Title: Gallus gallus ZNF687, Zinc finger protein 687

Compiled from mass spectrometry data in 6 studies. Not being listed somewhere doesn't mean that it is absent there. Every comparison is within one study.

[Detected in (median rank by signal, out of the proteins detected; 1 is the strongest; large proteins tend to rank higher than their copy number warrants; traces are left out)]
DT40 cells: rank 2700 of 6100 (1 study)
bursa of Fabricius (Gallus gallus with Reticuloendotheliosis virus): rank 3100 of 5600 (1 study)
chondrogenic micromass culture: rank 3700 of 5900 (1 study)

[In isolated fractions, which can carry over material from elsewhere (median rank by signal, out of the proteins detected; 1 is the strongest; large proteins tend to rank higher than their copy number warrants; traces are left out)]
DT40 cells, chromatin: rank 480 of 4200 (1 study)

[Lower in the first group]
day 15 vs day 1 of chondrogenic culture [chondrogenic micromass cultures from chicken embryonic limb bud chondroprogenitor cells]: 2.7x (n=3)

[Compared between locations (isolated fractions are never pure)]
migrasomes (collagen) vs cell body [Gallus gallus embryo cells]: 2.1x lower (n=3)
migrasomes (trypsin) vs cell body [Gallus gallus embryo cells]: 1.9x lower (n=2)

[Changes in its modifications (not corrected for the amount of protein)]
S136 phosphorylation (A0A1D5PTU9): cold storage at 16 °C for 1 day vs fresh [chicken embryos (blastoderm)]: 1.7x lower (n=3)
S136 phosphorylation (A0A1D5PTU9): diapause (cold storage at 16 °C for about a week) vs fresh [chicken embryos (blastoderm)]: 1.5x lower (n=3)
S136 phosphorylation (A0A1D5PTU9): 4 h incubation at 37.8 °C vs diapause [chicken embryos (blastoderm)]: 2.1x higher (n=3)
S218 phosphorylation (A0A1D5PTU9): 4 h incubation at 37.8 °C vs diapause [chicken embryos (blastoderm)]: 1.4x higher (n=3)
S218+S220 phosphorylation (A0A1D5PTU9): 4 h incubation at 37.8 °C vs diapause [chicken embryos (blastoderm)]: 1.3x higher (n=3)
S293 phosphorylation (A0A1D5PTU9): 4 h incubation at 37.8 °C vs diapause [chicken embryos (blastoderm)]: 1.5x higher (n=3)